G1L9 – Protein G1-like9 in Oryza sativa

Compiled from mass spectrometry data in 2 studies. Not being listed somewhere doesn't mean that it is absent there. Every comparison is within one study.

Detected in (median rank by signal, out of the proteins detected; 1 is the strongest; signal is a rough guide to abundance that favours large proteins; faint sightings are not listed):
* seed  no. 3300 of 6000 (1 study)
* leaf  no. 3600 of 5400 (2 studies, 1900 to 5300)

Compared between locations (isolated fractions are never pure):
* seed vs leaf — Oryza sativa — 1.6x higher (n=3)